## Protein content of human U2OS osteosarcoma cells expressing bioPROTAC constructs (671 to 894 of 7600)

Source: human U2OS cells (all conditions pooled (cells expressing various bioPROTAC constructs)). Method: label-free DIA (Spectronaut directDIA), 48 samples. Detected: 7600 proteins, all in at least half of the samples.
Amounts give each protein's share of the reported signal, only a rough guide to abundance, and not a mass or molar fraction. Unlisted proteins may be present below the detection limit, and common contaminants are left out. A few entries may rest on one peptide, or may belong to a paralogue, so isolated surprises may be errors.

671. SARS1 – Serine--tRNA ligase, cytoplasmic [P49591] | 0.023%
672. DLST – Dihydrolipoyllysine-residue succinyltransferase component of 2-oxoglutarate dehydrogenase complex, mitochondrial [P36957] | 0.023%
673. PABPN1 – Polyadenylate-binding protein 2 [Q86U42] | 0.022%
674. EIF3A – Eukaryotic translation initiation factor 3 subunit A [Q14152] | 0.022%
675. PGAM1 – Phosphoglycerate mutase 1 [P18669] | 0.022%
676. COPB2 – Coatomer subunit beta' [P35606] | 0.022%
677. AHNAK2 – Protein AHNAK2 [Q8IVF2] | 0.022%
678. PRPF8 – Pre-mRNA-processing-splicing factor 8 [Q6P2Q9] | 0.022%
679. GADD45A – Growth arrest and DNA damage-inducible protein GADD45 alpha [P24522] | 0.022%
680. ABCF1 – ATP-binding cassette sub-family F member 1 [Q8NE71] | 0.022%
681. NCAPH – Condensin complex subunit 2 [Q15003] | 0.022%
682. UGDH – UDP-glucose 6-dehydrogenase [O60701] | 0.022%
683. MYO1C – Unconventional myosin-Ic [O00159] | 0.022%
684. GNB1 – Guanine nucleotide-binding protein G(I)/G(S)/G(T) subunit beta-1 [P62873] | 0.022%
685. NUMA1 – Nuclear mitotic apparatus protein 1 [Q14980] | 0.022%
686. EMD – Emerin [P50402] | 0.022%
687. NME1 – Nucleoside diphosphate kinase A [P15531] | 0.022%
688. DHX15 – ATP-dependent RNA helicase DHX15 [O43143] | 0.022%
689. MAGED2 – Melanoma-associated antigen D2 [Q9UNF1] | 0.022%
690. CAD – Multifunctional protein CAD [P27708] | 0.022%
691. NCAPD2 – Condensin complex subunit 1 [Q15021] | 0.021%
692. RPS10 – Small ribosomal subunit protein eS10 [P46783] | 0.021%
693. DENR – Density-regulated protein [O43583] | 0.021%
694. LGALS3 – Galectin-3 [P17931] | 0.021%
695. TOP2A – DNA topoisomerase 2-alpha [P11388] | 0.021%
696. GPN1 – GPN-loop GTPase 1 [Q9HCN4] | 0.021%
697. HDAC1 – Histone deacetylase 1 [Q13547] | 0.021%
698. RAB26 – Ras-related protein Rab-26 [Q9ULW5] | 0.021%
699. MAT2B – Methionine adenosyltransferase 2 subunit beta [Q9NZL9] | 0.021%
700. RCN3 – Reticulocalbin-3 [Q96D15] | 0.021%
701. NSUN2 – RNA cytosine C(5)-methyltransferase NSUN2 [Q08J23] | 0.021%
702. SF3A1 – Splicing factor 3A subunit 1 [Q15459] | 0.021%
703. STAU1 – Double-stranded RNA-binding protein Staufen homolog 1 [O95793] | 0.021%
704. XRN2 – 5'-3' exoribonuclease 2 [Q9H0D6] | 0.021%
705. VBP1 – Prefoldin subunit 3 [P61758] | 0.021%
706. EIF4G2 – Eukaryotic translation initiation factor 4 gamma 2 [P78344] | 0.021%
707. AGPS – Alkyldihydroxyacetonephosphate synthase, peroxisomal [O00116] | 0.021%
708. PSMD7 – 26S proteasome non-ATPase regulatory subunit 7 [P51665] | 0.021%
709. EIF3H – Eukaryotic translation initiation factor 3 subunit H [O15372] | 0.021%
710. TUBB2A – Tubulin beta-2A chain [Q13885] | 0.021%
711. ESYT1 – Extended synaptotagmin-1 [Q9BSJ8] | 0.021%
712. MTPN – Myotrophin [P58546] | 0.02%
713. CD44 – CD44 antigen [P16070] | 0.02%
714. DNM1L – Dynamin-1-like protein [O00429] | 0.02%
715. SMARCC1 – SWI/SNF complex subunit SMARCC1 [Q92922] | 0.02%
716. HDLBP – Vigilin [Q00341] | 0.02%
717. PSMD13 – 26S proteasome non-ATPase regulatory subunit 13 [Q9UNM6] | 0.02%
718. SMC2 – Structural maintenance of chromosomes protein 2 [O95347] | 0.02%
719. DAP – Death-associated protein 1 [P51397] | 0.02%
720. NFATC2 – Nuclear factor of activated T-cells, cytoplasmic 2 [Q13469] | 0.02%
721. ATP5F1D – ATP synthase F(1) complex subunit delta, mitochondrial [P30049] | 0.02%
722. RCN2 – Reticulocalbin-2 [Q14257] | 0.02%
723. MTA2 – Metastasis-associated protein MTA2 [O94776] | 0.02%
724. QKI – KH domain-containing RNA-binding protein QKI [Q96PU8] | 0.02%
725. SEC13 – Protein SEC13 homolog [P55735] | 0.02%
726. SLC1A5 – Neutral amino acid transporter B(0) [Q15758] | 0.02%
727. BOLA2 – BolA-like protein 2 [Q9H3K6] | 0.02%
728. RFC4 – Replication factor C subunit 4 [P35249] | 0.02%
729. ANXA7 – Annexin A7 [P20073] | 0.02%
730. UROD – Uroporphyrinogen decarboxylase [P06132] | 0.02%
731. GAPDHS – Glyceraldehyde-3-phosphate dehydrogenase, testis-specific [O14556] | 0.02%
732. PPP1CC – Serine/threonine-protein phosphatase PP1-gamma catalytic subunit [P36873] | 0.02%
733. SCRIB – Protein scribble homolog [Q14160] | 0.02%
734. MOGS – Mannosyl-oligosaccharide glucosidase [Q13724] | 0.02%
735. CSTF3 – Cleavage stimulation factor subunit 3 [Q12996] | 0.02%
736. CCAR2 – Cell cycle and apoptosis regulator protein 2 [Q8N163] | 0.02%
737. FH – Fumarate hydratase, mitochondrial [P07954] | 0.02%
738. UFD1 – Ubiquitin recognition factor in ER-associated degradation protein 1 [Q92890] | 0.02%
739. LBR – Delta(14)-sterol reductase LBR [Q14739] | 0.02%
740. NOP56 – Nucleolar protein 56 [O00567] | 0.02%
741. GAR1 – H/ACA ribonucleoprotein complex subunit 1 [Q9NY12] | 0.02%
742. TGM2 – Protein-glutamine gamma-glutamyltransferase 2 [P21980] | 0.02%
743. NRAS – GTPase NRas [P01111] | 0.02%
744. P4HA2 – Prolyl 4-hydroxylase subunit alpha-2 [O15460] | 0.019%
745. RAB1B – Ras-related protein Rab-1B [Q9H0U4] | 0.019%
746. SGTA – Small glutamine-rich tetratricopeptide repeat-containing protein alpha [O43765] | 0.019%
747. VARS1 – Valine--tRNA ligase [P26640] | 0.019%
748. CCDC12 – Coiled-coil domain-containing protein 12 [Q8WUD4] | 0.019%
749. DPM1 – Dolichol-phosphate mannosyltransferase subunit 1 [O60762] | 0.019%
750. PSME2 – Proteasome activator complex subunit 2 [Q9UL46] | 0.019%
751. PRPF19 – Pre-mRNA-processing factor 19 [Q9UMS4] | 0.019%
752. NPEPPS – Puromycin-sensitive aminopeptidase [P55786] | 0.019%
753. GNAI2 – Guanine nucleotide-binding protein G(i) subunit alpha-2 [P04899] | 0.019%
754. ATXN2L – Ataxin-2-like protein [Q8WWM7] | 0.019%
755. NAA50 – N-alpha-acetyltransferase 50 [Q9GZZ1] | 0.019%
756. VPS4B – Vacuolar protein sorting-associated protein 4B [O75351] | 0.019%
757. UBE2Z – Ubiquitin-conjugating enzyme E2 Z [Q9H832] | 0.019%
758. CPNE3 – Copine-3 [O75131] | 0.019%
759. RPN2 – Dolichyl-diphosphooligosaccharide--protein glycosyltransferase subunit 2 [P04844] | 0.019%
760. SNX3 – Sorting nexin-3 [O60493] | 0.019%
761. PLPBP – Pyridoxal phosphate homeostasis protein [O94903] | 0.019%
762. VTA1 – Vacuolar protein sorting-associated protein VTA1 homolog [Q9NP79] | 0.019%
763. CNN3 – Calponin-3 [Q15417] | 0.019%
764. RPL35 – Large ribosomal subunit protein uL29 [P42766] | 0.019%
765. UBAP2L – Ubiquitin-associated protein 2-like [Q14157] | 0.019%
766. VDAC1 – Non-selective voltage-gated ion channel VDAC1 [P21796] | 0.019%
767. S100A13 – Protein S100-A13 [Q99584] | 0.019%
768. NACA4P – Putative nascent polypeptide-associated complex subunit alpha-like protein [Q9BZK3] | 0.019%
769. PPAT – Amidophosphoribosyltransferase [Q06203] | 0.019%
770. ZNF326 – DBIRD complex subunit ZNF326 [Q5BKZ1] | 0.019%
771. CDC37 – Hsp90 co-chaperone Cdc37 [Q16543] | 0.019%
772. MAP1B – Microtubule-associated protein 1B [P46821] | 0.018%
773. SNRPD2 – Small nuclear ribonucleoprotein Sm D2 [P62316] | 0.018%
774. FAM98B – Protein FAM98B [Q52LJ0] | 0.018%
775. AP2M1 – AP-2 complex subunit mu [Q96CW1] | 0.018%
776. ARPC4 – Actin-related protein 2/3 complex subunit 4 [P59998] | 0.018%
777. SDHB – Succinate dehydrogenase [ubiquinone] iron-sulfur subunit, mitochondrial [P21912] | 0.018%
778. ZNF207 – BUB3-interacting and GLEBS motif-containing protein ZNF207 [O43670] | 0.018%
779. LARS1 – Leucine--tRNA ligase, cytoplasmic [Q9P2J5] | 0.018%
780. PLOD3 – Multifunctional procollagen lysine hydroxylase and glycosyltransferase LH3 [O60568] | 0.018%
781. EPB41L3 – Band 4.1-like protein 3 [Q9Y2J2] | 0.018%
782. ALDH2 – Aldehyde dehydrogenase, mitochondrial [P05091] | 0.018%
783. RAE1 – mRNA export factor RAE1 [P78406] | 0.018%
784. ARPC1B – Actin-related protein 2/3 complex subunit 1B [O15143] | 0.018%
785. IDH3A – Isocitrate dehydrogenase [NAD] subunit alpha, mitochondrial [P50213] | 0.018%
786. PDIA4 – Protein disulfide-isomerase A4 [P13667] | 0.018%
787. ZNF185 – Zinc finger protein 185 [O15231] | 0.018%
788. PLOD1 – Procollagen-lysine,2-oxoglutarate 5-dioxygenase 1 [Q02809] | 0.018%
789. PNN – Pinin [Q9H307] | 0.018%
790. TPR – Nucleoprotein TPR [P12270] | 0.018%
791. PDHB – Pyruvate dehydrogenase E1 component subunit beta, mitochondrial [P11177] | 0.018%
792. DTYMK – Thymidylate kinase [P23919] | 0.018%
793. BEND3 – BEN domain-containing protein 3 [Q5T5X7] | 0.018%
794. TUBA4A – Tubulin alpha-4A chain [P68366] | 0.018%
795. GSS – Glutathione synthetase [P48637] | 0.018%
796. ATAD3A – ATPase family AAA domain-containing protein 3A [Q9NVI7] | 0.018%
797. CALD1 – Caldesmon [Q05682] | 0.018%
798. SART1 – U4/U6.U5 tri-snRNP-associated protein 1 [O43290] | 0.018%
799. ITPA – Inosine triphosphate pyrophosphatase [Q9BY32] | 0.018%
800. MBNL1 – Muscleblind-like protein 1 [Q9NR56] | 0.018%
801. BSG – Basigin [P35613] | 0.018%
802. CMPK1 – UMP-CMP kinase [P30085] | 0.018%
803. LIG1 – DNA ligase 1 [P18858] | 0.018%
804. RECQL – ATP-dependent DNA helicase Q1 [P46063] | 0.018%
805. TALDO1 – Transaldolase [P37837] | 0.017%
806. SH3BGRL3 – SH3 domain-binding glutamic acid-rich-like protein 3 [Q9H299] | 0.017%
807. HARS1 – Histidine--tRNA ligase, cytoplasmic [P12081] | 0.017%
808. MESD – LRP chaperone MESD [Q14696] | 0.017%
809. HNRNPUL1 – Heterogeneous nuclear ribonucleoprotein U-like protein 1 [Q9BUJ2] | 0.017%
810. AFG3L2 – Mitochondrial inner membrane m-AAA protease component AFG3L2 [Q9Y4W6] | 0.017%
811. SMARCA5 – SWI/SNF-related matrix-associated actin-dependent regulator of chromatin subfamily A member 5 [O60264] | 0.017%
812. MAGOHB – Protein mago nashi homolog 2 [Q96A72] | 0.017%
813. SNW1 – SNW domain-containing protein 1 [Q13573] | 0.017%
814. CBX5 – Chromobox protein homolog 5 [P45973] | 0.017%
815. RBM4B – RNA-binding protein 4B [Q9BQ04] | 0.017%
816. PAIP1 – Polyadenylate-binding protein-interacting protein 1 [Q9H074] | 0.017%
817. UFM1 – Ubiquitin-fold modifier 1 [P61960] | 0.017%
818. BCLAF1 – Bcl-2-associated transcription factor 1 [Q9NYF8] | 0.017%
819. CAND1 – Cullin-associated NEDD8-dissociated protein 1 [Q86VP6] | 0.017%
820. TRAPPC3 – Trafficking protein particle complex subunit 3 [O43617] | 0.017%
821. PLIN3 – Perilipin-3 [O60664] | 0.017%
822. ATF6 – Cyclic AMP-dependent transcription factor ATF-6 alpha [P18850] | 0.017%
823. PSMC5 – 26S proteasome regulatory subunit 8 [P62195] | 0.017%
824. PACSIN2 – Protein kinase C and casein kinase substrate in neurons protein 2 [Q9UNF0] | 0.017%
825. PLS3 – Plastin-3 [P13797] | 0.017%
826. QARS1 – Glutamine--tRNA ligase [P47897] | 0.017%
827. RPS5 – Small ribosomal subunit protein uS7 [P46782] | 0.017%
828. MARS1 – Methionine--tRNA ligase, cytoplasmic [P56192] | 0.017%
829. OAT – Ornithine aminotransferase, mitochondrial [P04181] | 0.017%
830. CISD2 – CDGSH iron-sulfur domain-containing protein 2 [Q8N5K1] | 0.017%
831. UQCRB – Cytochrome b-c1 complex subunit 7 [P14927] | 0.017%
832. MSH6 – DNA mismatch repair protein Msh6 [P52701] | 0.017%
833. MCM4 – DNA replication licensing factor MCM4 [P33991] | 0.017%
834. RRP1 – Ribosomal RNA processing protein 1 homolog A [P56182] | 0.017%
835. ESD – S-formylglutathione hydrolase [P10768] | 0.017%
836. RPS17 – Small ribosomal subunit protein eS17 [P08708] | 0.017%
837. AIMP2 – Aminoacyl tRNA synthase complex-interacting multifunctional protein 2 [Q13155] | 0.017%
838. DDX27 – Probable ATP-dependent RNA helicase DDX27 [Q96GQ7] | 0.017%
839. DDAH2 – Putative hydrolase DDAH2 [O95865] | 0.017%
840. CSTF2 – Cleavage stimulation factor subunit 2 [P33240] | 0.017%
841. TSPYL5 – Testis-specific Y-encoded-like protein 5 [Q86VY4] | 0.017%
842. ATP5PO – ATP synthase peripheral stalk subunit OSCP, mitochondrial [P48047] | 0.017%
843. SEPTIN9 – Septin-9 [Q9UHD8] | 0.017%
844. SUGT1 – Protein SGT1 homolog [Q9Y2Z0] | 0.017%
845. VAT1 – Synaptic vesicle membrane protein VAT-1 homolog [Q99536] | 0.016%
846. PFAS – Phosphoribosylformylglycinamidine synthase [O15067] | 0.016%
847. TMX3 – Protein disulfide-isomerase TMX3 [Q96JJ7] | 0.016%
848. SNX1 – Sorting nexin-1 [Q13596] | 0.016%
849. PALM2AKAP2 – PALM2-AKAP2 fusion protein [Q9Y2D5] | 0.016%
850. STAT1 – Signal transducer and activator of transcription 1-alpha/beta [P42224] | 0.016%
851. CARS1 – Cysteine--tRNA ligase, cytoplasmic [P49589] | 0.016%
852. BAG6 – Large proline-rich protein BAG6 [P46379] | 0.016%
853. AK1 – Adenylate kinase isoenzyme 1 [P00568] | 0.016%
854. ETFB – Electron transfer flavoprotein subunit beta [P38117] | 0.016%
855. LANCL1 – Glutathione S-transferase LANCL1 [O43813] | 0.016%
856. PSMB1 – Proteasome subunit beta type-1 [P20618] | 0.016%
857. GET3 – ATPase GET3 [O43681] | 0.016%
858. IMMT – MICOS complex subunit MIC60 [Q16891] | 0.016%
859. MYH10 – Myosin-10 [P35580] | 0.016%
860. CUTA – Protein CutA [O60888] | 0.016%
861. TRA2B – Transformer-2 protein homolog beta [P62995] | 0.016%
862. PSMA3 – Proteasome subunit alpha type-3 [P25788] | 0.016%
863. PTGES3 – Prostaglandin E synthase 3 [Q15185] | 0.016%
864. SRP9 – Signal recognition particle 9 kDa protein [P49458] | 0.016%
865. CBX3 – Chromobox protein homolog 3 [Q13185] | 0.016%
866. TRIM28 – Transcription intermediary factor 1-beta [Q13263] | 0.016%
867. MSH2 – DNA mismatch repair protein Msh2 [P43246] | 0.016%
868. FKBP10 – Peptidyl-prolyl cis-trans isomerase FKBP10 [Q96AY3] | 0.016%
869. TCERG1 – Transcription elongation regulator 1 [O14776] | 0.016%
870. DBNL – Drebrin-like protein [Q9UJU6] | 0.016%
871. UPF1 – Regulator of nonsense transcripts 1 [Q92900] | 0.016%
872. CTNND1 – Catenin delta-1 [O60716] | 0.016%
873. COPG1 – Coatomer subunit gamma-1 [Q9Y678] | 0.016%
874. ETF1 – Eukaryotic peptide chain release factor subunit 1 [P62495] | 0.016%
875. ARPC2 – Actin-related protein 2/3 complex subunit 2 [O15144] | 0.016%
876. GRB2 – Growth factor receptor-bound protein 2 [P62993] | 0.016%
877. NUP93 – Nuclear pore complex protein Nup93 [Q8N1F7] | 0.016%
878. CACYBP – Calcyclin-binding protein [Q9HB71] | 0.016%
879. PPP1R7 – Protein phosphatase 1 regulatory subunit 7 [Q15435] | 0.016%
880. NAT10 – RNA cytidine acetyltransferase [Q9H0A0] | 0.016%
881. FARSB – Phenylalanine--tRNA ligase beta subunit [Q9NSD9] | 0.016%
882. CSRP1 – Cysteine and glycine-rich protein 1 [P21291] | 0.016%
883. MTHFD1L – Monofunctional C1-tetrahydrofolate synthase, mitochondrial [Q6UB35] | 0.016%
884. PBDC1 – Protein PBDC1 [Q9BVG4] | 0.016%
885. DNMT1 – DNA (cytosine-5)-methyltransferase 1 [P26358] | 0.016%
886. FOXK1 – Forkhead box protein K1 [P85037] | 0.016%
887. LSM6 – U6 snRNA-associated Sm-like protein LSm6 [P62312] | 0.015%
888. DYNC1LI1 – Cytoplasmic dynein 1 light intermediate chain 1 [Q9Y6G9] | 0.015%
889. PSMD9 – 26S proteasome non-ATPase regulatory subunit 9 [O00233] | 0.015%
890. LUC7L3 – Luc7-like protein 3 [O95232] | 0.015%
891. DNAJC7 – DnaJ homolog subfamily C member 7 [Q99615] | 0.015%
892. UBA6 – Ubiquitin-like modifier-activating enzyme 6 [A0AVT1] | 0.015%
893. COPB1 – Coatomer subunit beta [P53618] | 0.015%
894. BTF3 – Transcription factor BTF3 [P20290] | 0.015%